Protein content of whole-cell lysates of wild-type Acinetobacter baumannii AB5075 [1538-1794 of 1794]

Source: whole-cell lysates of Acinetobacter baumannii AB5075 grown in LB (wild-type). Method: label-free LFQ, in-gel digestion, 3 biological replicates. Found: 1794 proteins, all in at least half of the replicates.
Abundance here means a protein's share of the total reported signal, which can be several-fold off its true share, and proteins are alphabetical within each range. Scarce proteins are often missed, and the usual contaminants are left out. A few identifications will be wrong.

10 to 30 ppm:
A7M79_03570 (Competence protein A); A7M79_05205 (3-5 exonuclease); A7M79_09875 (Transcriptional regulator); A7M79_10780 (DUF2789 domain-containing protein); A7M79_12505 (Signal peptide-containing protein); A7M79_16370 (Sulfurtransferase); A7M79_16530 (Fosfomycin resistance protein FosB); A7M79_19150 (Bifunctional aldehyde dehydrogenase/enoyl-CoA hydratase); A7M90_04035 (DUF2358 domain-containing protein).
A7M90_12265 (Iron-containing redox enzyme family protein); ABUW_0111 (DUF445 domain-containing protein); ABUW_0123 (Esterase); ABUW_0373 (Uncharacterized protein); ABUW_0374 (Acyl-CoA dehydrogenase); ABUW_0502 (1-acyl-sn-glycerol-3-phosphate acyltransferase); ABUW_0601 (Cardiolipin synthetase); ABUW_0618 (DUF1543 domain-containing protein); ABUW_0657 (AIG2-like family protein).
ABUW_0798 (Uncharacterized protein); ABUW_1463 (Omega-amino acid--pyruvate aminotransferase); ABUW_1579 (2-amino-4-hydroxy-6-hydroxymethyldihydropteridine pyrophosphokinase); ABUW_1648 (Mechanosensitive ion channel family protein); ABUW_1688 (YdcF family protein); ABUW_1752 (Uncharacterized protein); ABUW_1759 (Extracellular serine protease); ABUW_1761 (SOS response-associated protein); ABUW_1780 (Uncharacterized protein).
ABUW_1809 (Lipoprotein); ABUW_1847 (MBL fold metallo-hydrolase); ABUW_2177 (HAD family hydrolase); ABUW_2565 (Uncharacterized protein); ABUW_3024 (Epimerase family protein); ABUW_3101 (GDYXXLXY domain-containing protein); ABUW_3532 (DNA helicase); ABUW_3623 (Uncharacterized protein); acoB (Acetoin:2,6-dichlorophenolindophenol oxidoreductase subunit beta).
adeT2 (Putative RND type efflux pump involved in aminoglycoside resistance); alsT (Alanine:cation symporter family protein); asnC_2 (AsnC family protein); cysQ (3(2),5-bisphosphate nucleotidase CysQ); dmlR_18 (HTH-type transcriptional regulator DmlR); flr (FMN-binding protein); folB (7,8-dihydroneopterin aldolase); gltC_1 (HTH-type transcriptional regulator GltC); gltP (Probable proton/glutamate-aspartate symporter).
gtrOC1 (GtrOC1); gtrOC4 (Glycosyl transferase); hcaC (Feruloyl-CoA synthase); holA (DNA polymerase III subunit delta); kdgD (Probable 5-dehydro-4-deoxyglucarate dehydratase); lcdH (3-hydroxyacyl-CoA dehydrogenase); lytH (L-Ala--D-Glu endopeptidase); mtnN_1 (5-methylthioadenosine/S-adenosylhomocysteine nucleosidase); mutT_1 (8-oxo-dGTP diphosphatase).
mutT_2 (8-oxo-dGTP diphosphatase); nsrR (HTH-type transcriptional repressor NsrR); nth (Endonuclease III); ogt (Methylated-DNA--protein-cysteine methyltransferase); paaE (3-oxoadipyl-CoA thiolase); paaX (PaaX family transcriptional regulator); pcaH (Protocatechuate 3,4-dioxygenase subunit beta); pcaI_3 (3-oxoacid CoA-transferase subunit A); pcaJ2 (3-oxoadipate CoA-transferase subunit B).
pxpA (5-oxoprolinase subunit A); racX (Aspartate racemase); rsuA (Pseudouridine synthase); sbcC (ATP-dependent dsDNA exonuclease); scoB (3-oxoacid CoA-transferase, B subunit); sstT (Serine/threonine transporter SstT); tadA (tRNA-specific adenosine deaminase); ttr (Acetyltransferase); tusE (Sulfurtransferase).
vanA (Aromatic ring-hydroxylating dioxygenase subunit alpha); ybaK (Cys-tRNA(Pro)/Cys-tRNA(Cys) deacylase); ydcW (Betaine aldehyde dehydrogenase); ygiN (Antibiotic biosynthesis monooxygenase); yhaI_2 (DUF805 domain-containing protein).

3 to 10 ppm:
A7M79_03585 (DUF7709 domain-containing protein); A7M79_04275 (DUF1311 domain-containing protein); A7M79_09205 (DUF4845 domain-containing protein); A7M79_10910 (RDD family protein); A7M79_12575 (Acetyltransferase); A7M79_16345 (DNA-binding transcriptional regulator EnvR); A7M79_18030 (DUF4442 domain-containing protein); A7M79_19375 (Coenzyme A pyrophosphatase); A7M90_06480 (DUF2147 domain-containing protein); A7M90_06640 (Uncharacterized protein); A7M90_07185 (DUF721 domain-containing protein); A7M90_14105 (DUF4258 domain-containing protein); A7M90_16665 (NfeD family protein); A7M90_18250 (UPF0145 protein A7M90_18250); A7M90_19420 (Addiction module toxin RelE); ABUW_0117 (LysM domain protein); ABUW_0236 (Uncharacterized protein); ABUW_0346 (Alpha/beta hydrolase); ABUW_0363 (GTP cyclohydrolase); ABUW_0484 (DUF1446 domain-containing protein); ABUW_0633 (Putative methyltransferase); ABUW_0782 (Methyltransferase); ABUW_0923 (DUF4112 domain-containing protein); ABUW_0942 (DNA-binding transcriptional repressor AcrR); ABUW_1010 (ATP-binding region); ABUW_1084 (Uncharacterized protein); ABUW_1086 (DUF962 domain-containing protein).
ABUW_1162 (Uncharacterized protein); ABUW_1237 (DUF3465 domain-containing protein); ABUW_1319 (Uncharacterized protein); ABUW_1451 (GatB/Yqey domain protein); ABUW_1469 (Class I SAM-dependent methyltransferase); ABUW_1482 (Polyketide cyclase / dehydrase and lipid transport); ABUW_1524 (TetR family transcriptional regulator); ABUW_1603 (Acetyltransferase); ABUW_1638 (Chorismate mutase); ABUW_1678 (TetR family transcriptional regulator); ABUW_1693 (Heme oxygenase-like protein); ABUW_1944 (ADP-ribose pyrophosphatase); ABUW_2040 (Uncharacterized protein); ABUW_2139 (VWA domain containing CoxE-like protein); ABUW_2211 (Uncharacterized protein); ABUW_2213 (Glutaredoxin); ABUW_2280 (ABC transporter ATP-binding protein); ABUW_2288 (GrpB family protein); ABUW_2291 (NAGPA domain-containing protein); ABUW_2383 (Uncharacterized protein); ABUW_2619 (Putative class A beta-lactamase); ABUW_2626 (Exo-alpha-sialidase); ABUW_2635 (Acetyltransferase (GNAT) family protein); ABUW_2686 (Uncharacterized protein); ABUW_2787 (Aldehyde dehydrogenase (NADP(+))); ABUW_2811 (Lipoprotein); ABUW_2817 (Rhs element Vgr protein, putative).
ABUW_2995 (Uncharacterized conserved protein); ABUW_3003 (Uncharacterized protein); ABUW_3090 (Signal peptide); ABUW_3155 (NAD(P)/FAD-dependent oxidoreductase); ABUW_3283 (Uncharacterized protein); ABUW_3316 (Endoribonuclease L-PSP); ABUW_3416 (Serine/threonine protein phosphatase); ABUW_3459 (Uncharacterized protein); ABUW_3479 (Acyl-CoA synthase); ABUW_3584 (Na+/H+ antiporter NhaC); ABUW_3608 (Bacterial type II secretion system protein N); ABUW_3805 (Restriction endonuclease); ABUW_4017 (Uncharacterized protein); ABUW_5007 (BrnA antitoxin family protein); adeB (Efflux pump membrane transporter); bbsG ((R)-benzylsuccinyl-CoA dehydrogenase); blh_2 (Beta-lactamase hydrolase-like protein); bpt (Aspartate/glutamate leucyltransferase); cas (CRISPR-associated endonuclease Cas1); catM (Ben operon transcriptional regulator BenM); cmoA (Class I SAM-dependent methyltransferase); cusR_1 (DNA-binding response regulator); def (Peptide deformylase); dmlR_11 (HTH-type transcriptional regulator DmlR); dmlR_6 (HTH-type transcriptional regulator DmlR); dmlR_8 (HTH-type transcriptional regulator DmlR); echA8_1 (Enoyl-CoA hydratase).
epmB (EF-P beta-lysylation protein EpmB); fadH_3 (2,4-dienoyl-CoA reductase); fadR (Fatty acid metabolism regulator protein); feoB (Ferrous iron transport protein B); gabR_3 (HTH-type transcriptional regulatory protein GabR); ggt (Gamma-glutamyltransferase); glnH_1 (ABC transporter glutamine-binding protein GlnH); gph (Phosphoglycolate phosphatase); gspE (Type II secretion system protein E); hcaR_2 (Hca operon transcriptional activator); htrB_3 (Lipid A biosynthesis acyltransferase); hutI (Imidazolonepropionase); intS_1 (Integrase); ipdC (Alpha-keto acid decarboxylase family protein); iscR_2 (HTH-type transcriptional regulator IscR); ispE (4-diphosphocytidyl-2-C-methyl-D-erythritol kinase); iucA (IucA/IucC-family aerobactin siderophore biosynthesis component); kdgR (HTH domain protein); lptG (LPS export ABC transporter permease LptG); lpxH (UDP-2,3-diacylglucosamine hydrolase); lpxK (Tetraacyldisaccharide 4-kinase); lrpC (AsnC family protein); lrp_2 (ArsR family transcriptional regulator); mbtK (Acetyltransferase); mdaB (Flavodoxin family protein); metC (Cystathionine beta-lyase); metI_1 (ABC transport system permease protein).
mfd (Transcription-repair-coupling factor); mmgC_11 (Acyl-CoA dehydrogenase); mprA (MarR family multidrug resistance pump transcriptional regulator); mraY (Phospho-N-acetylmuramoyl-pentapeptide-transferase); mtgA (Biosynthetic peptidoglycan transglycosylase); murI1 (Glutamate racemase); murI2 (Glutamate racemase); nagL (Maleylacetoacetate isomerase); nemR_1 (HTH-type transcriptional repressor NemR); nemR_2 (HTH-type transcriptional repressor NemR); nuoN (NADH-quinone oxidoreductase subunit N); paaF_4 (2,3-dehydroadipyl-CoA hydratase); pdhD (Dihydrolipoyl dehydrogenase); phbC_1 (Alpha/beta fold hydrolase); pilI (CheW-like domain protein); pitA (Phosphate transporter); pld1 (Aldo/keto reductase); pncC (CinA family protein); porB (Gram-negative porin family protein); proC_2 (Pyrroline-5-carboxylate reductase); ratB (UPF0125 protein A7M90_16355); res (Putative transposon Tn552 DNA-invertase bin3); ribB (3,4-dihydroxy-2-butanone 4-phosphate synthase); rsmE_2 (Ribosomal RNA small subunit methyltransferase E); rubA (Rubredoxin); ruvC (Crossover junction endodeoxyribonuclease RuvC); sbcD (Nuclease SbcCD subunit D).
sbp (Sulfate ABC transporter substrate-binding protein); sdpR (Bacterial regulatory, arsR family protein); sigX (ECF RNA polymerase sigma factor SigE); sirB (Invasion gene expression up-regulator, SirB); ssuD_6 (Alkanesulfonate monooxygenase); tagN (OmpA family protein); tdcB_1 (L-threonine dehydratase catabolic TdcB); tesA (Acyl-CoA thioesterase); thiM (Hydroxyethylthiazole kinase); tolA (Cell envelope integrity protein TolA); trmB_1 (Methyltransferase superfamily); trmD (tRNA (guanine-N(1)-)-methyltransferase); truA (tRNA pseudouridine synthase A); tusA (Sulfur carrier protein TusA); ureE (Urease accessory protein UreE); ureR_2 (AraC family transcriptional regulator); wapA (RHS repeat protein); xlnD (3-hydroxybenzoate 6-hydroxylase 1); ycgF (BLUF domain-containing protein); yciB (Probable intracellular septation protein A); yclQ_2 (ABC-type enterochelin transport system, periplasmic component); ydaF (Acetyltransferase, gnat family); yddE_3 (Phenazine biosynthesis protein); ydfH_3 (Putative HTH-type transcriptional regulator YdfH); yedI (DUF808 domain-containing protein); yhdN (Aldo-keto reductase); yihY (UPF0761 membrane protein A7M79_10840).
yncA (Acetyltransferase); ytrE (ABC transporter ATP-binding protein).

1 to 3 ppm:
A7M79_03650 (PGAP1-like protein); A7M90_10935 (Esterase); ABUW_1287 (Uncharacterized protein); ABUW_1541 (Alpha-E domain-containing protein); ABUW_3474 (Bifunctional biotin--[acetyl-CoA-carboxylase] synthetase/biotin operon repressor); ABUW_3494 (Dihydropyrimidine dehydrogenase subunit A); adeS (histidine kinase); hcaE (Porin).
hcaR (Transcriptional regulator, MarR-family); lrp_5 (Leucine-responsive regulatory protein); mymA (Flavin-containing monooxygenase FMO); paaY (Galactoside O-acetyltransferase); pilW (Pilus assembly protein PilW); trkD (Probable potassium transport system protein kup); ydfH_2 (FCD domain protein); yqjF (DoxX family protein).